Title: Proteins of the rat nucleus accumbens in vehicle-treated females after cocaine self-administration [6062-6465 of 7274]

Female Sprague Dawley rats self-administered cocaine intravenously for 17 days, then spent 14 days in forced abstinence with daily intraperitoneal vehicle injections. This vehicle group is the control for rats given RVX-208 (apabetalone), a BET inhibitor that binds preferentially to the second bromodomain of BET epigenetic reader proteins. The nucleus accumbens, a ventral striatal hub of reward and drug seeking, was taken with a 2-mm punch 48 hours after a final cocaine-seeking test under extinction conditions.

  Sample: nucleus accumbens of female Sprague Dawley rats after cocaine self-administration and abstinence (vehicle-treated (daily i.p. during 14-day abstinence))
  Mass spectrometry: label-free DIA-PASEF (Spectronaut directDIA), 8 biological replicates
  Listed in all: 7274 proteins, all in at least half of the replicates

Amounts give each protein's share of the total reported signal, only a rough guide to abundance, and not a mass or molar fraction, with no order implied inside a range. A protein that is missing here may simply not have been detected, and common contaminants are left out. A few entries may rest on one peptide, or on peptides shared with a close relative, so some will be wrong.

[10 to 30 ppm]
  A1bgl1
  Aaas
  AABR07034736.1
  Abcc4
  Abcd2
  Abcg3l2
  Accs
  Acvr1b
  Adcy6
  Adh6a
  Adi1
  Ago1
  Akr1c15
  Akr1c9
  Alg1
  Alg10b
  Amdhd2
  Anapc7
  Angel2
  Apba2
  Apbb2
  Aph1a
  Aqr
  Arg1
  Arhgap25
  Aspn
  Atp13a2
  Atrx
  B2m
  B4galt7
  Bbs1
  Bbs5
  Bbs7
  Bcl11b
  Bltp1
  Bmpr2
  Bnip3
  Bnip3l
  Brd3
  Brinp3
  Bspry
  C1qc
  Caap1
  Caly
  Casp9
  Cbln2
  Ccdc141
  Cckbr
  Cd34
  Cdc27
  Cdc73
  Cdh5
  Cdh7
  Cdk9
  Cds1
  Champ1
  Chd3
  Chdh
  Chn2
  Chrnb2
  Chst1
  Clcn7
  Cnn2
  Cnot4
  Cog2
  Cog3
  Cog6
  Cog8
  Col6a3
  Commd1
  Commd7
  Crnkl1
  Crot
  Csmd2
  Cth
  Ctu2
  Cul7
  Cwf19l1
  Cyb5r4
  Daglb
  Dcp1a
  Dcx
  Ddo
  Ddr1
  Dennd4a
  Dhrsx
  Dhx32
  Dixdc1
  Dkk3
  Dnaaf2
  Dnajc9
  Dner
  Dok6
  Drap1
  Dtnb
  Dusp12
  Dvl3
  Ebag9
  Echdc2
  Ecm1
  Edil3
  Efnb1
  Elapor1
  Elovl4
  Elp6
  ENSRNOG00000063329
  ENSRNOG00000063729
  ENSRNOG00000065518
  ENSRNOG00000067037
  ENSRNOG00000067128
  ENSRNOG00000068574
  ENSRNOG00000068905
  ENSRNOG00000069260
  ENSRNOG00000070933
  Ep400
  Epg5
  Ephx2
  Exosc10
  Extl2
  Fads2
  Faim
  Fam110b
  Fam114a1
  Fam163b
  Fam210b
  Fam89b
  Fars2
  Fbxo10
  Fbxo31
  Fgf13
  Fgfr3
  Fhip1b
  Fhip2b
  Fkbp15
  Foxo3
  Fuom
  Galnt13
  Galnt16
  Gdap2
  Ggact
  Gigyf1
  Git2
  Glmn
  Glyctk
  Golph3l
  Gpatch4
  Gpc5
  Gpr162
  Gprasp2
  Grip2
  Gtf2f2
  Gtf2h1
  Gusb
  Hacd2
  Heca
  Heph
  Hgsnat
  Hnmt
  Hpf1
  Hps5
  Hspa12b
  Ifitm2
  Igfbp7
  Igsf3
  Inmt
  Inpp5d
  Ipo8
  Irs2
  Katna1
  Kcnk1
  Kcnq5
  Kcnt1
  Kctd17
  Kdelr1
  Kdm1a
  Kif3c
  Kifc2
  Klhl11
  Klhl32
  Kmt2a
  Krit1
  Lamb1
  Larp4
  Las1l
  Lipa
  Lipe
  Lmf1
  Lmod1
  LOC120101714
  Lpp
  Lrrc20
  Lrrc58
  Lrrk2
  Ltn1
  Maged2
  Man1c1
  Mapk1ip1l
  Mapk4
  Mast4
  Max
  Mblac1
  Mertk
  Mfsd10
  Mib2
  Mief1
  Miga1
  Minar2
  Minpp1
  Mir100hgl
  Mmp17
  Mnat1
  Mon1a
  Mpv17
  Mrpl16
  Mrpl30
  Mrpl33
  Mrpl48
  Mrpl55
  Mrps17
  Msmo1
  Mta3
  Mterf2
  Mtm1
  Mtrex
  Myh2
  Mylk
  Myrip
  N4bp2l1
  Naa20
  Naprt
  Ncbp3
  Nedd1
  Nek9
  Nelfa
  Neu2
  Nfyc
  Nkain4
  Nmrk1
  Nosip
  Nrsn1
  Nup160
  Nup50
  Ophn1
  Osbpl11
  Otulin
  Ovca2
  Ig gamma-2C chain C region (P20762)
  Pald1
  Papola
  Pcid2
  Pdlim1
  Pdlim7
  Pds5a
  Peak1
  Peg3
  Pex5
  Pf4
  Pgghg
  Phactr2
  Phactr3
  Phka2
  Pid1
  Plekhd1
  Plekhf2
  Podxl2
  Pofut2
  Polr1c
  Ppp1r3g
  Ppp1r8
  Prkab2
  Prkd1
  Prox2
  Ptdss1
  Ptk7
  Ptprm
  Pusl1
  UPF0449 protein C19orf25 homolog (Q6AY72)
  Raf1
  Rai1
  Ralgps1
  Rasgrp1
  Rbm10
  Rc3h2
  Rgp1
  Rgs19
  Rhbdd2
  Rig1
  Rit2
  Rnaset2
  Rnf11
  Rnf34
  Rnf40
  Rpp14
  Rps6kb1
  Rps6kc1
  Rraga
  Rsph9
  Rxrb
  S100a11
  Saraf
  Sardh
  Scgb2b2
  Scly
  Sel1l
  Sephs2
  Serping1
  Sf3b5
  Sgpl1
  Sgsm2
  Sgsm3
  Sh3bp1
  Shb
  Sidt2
  Skic2
  Slain2
  Slc25a15
  Slc25a26
  Slc25a29
  Slc25a40
  Slc26a1
  Slc38a7
  Slc48a1
  Slc7a3
  Slco1a4
  Smad1
  Smad2
  Smdt1
  Smg5
  Smpd1
  Smpd2
  Snn
  Snx11
  Sorbs2
  Sos2
  Spata33
  Spats2
  Sppl2b
  Spry2
  Spryd3
  Sra1
  St8sia3
  Stard5
  Stat6
  Sumf1
  Synpo2
  Syt4
  Tango2
  Tbc1d13
  Tbcel
  Telo2
  Tex10
  Tgfb1i1
  Thoc2
  Tm7sf2
  Tmem147
  Tmem47
  Tmem87b
  Tmf1
  Tmtc3
  Tnk2
  Tox4
  Tp53bp2
  Tprn
  Trabd
  Trpm3
  Tsen15
  Tspan14
  Tspan5
  Tspyl5
  Ttbk2
  Ttc8
  Tuba1c
  Tulp3
  Txnl4b
  Tyro3
  Ube2a
  Ubp1
  Ubr7
  Unc119
  Upf2
  Urgcp
  Usp14
  Usp25
  Vstm2b
  Vwa5al1
  Vwa5b1
  Washc1
  Wdfy2
  Wdr12
  Wdr24
  Wnk3
  Wwox
  Xkr6
  Xkr7
  Xpo6
  Ybx3
  Yipf6
  Zc3h15
  Zdhhc20
  Zfp385b
  Zfp598
  Zfr2
  Zmiz2
  Zswim8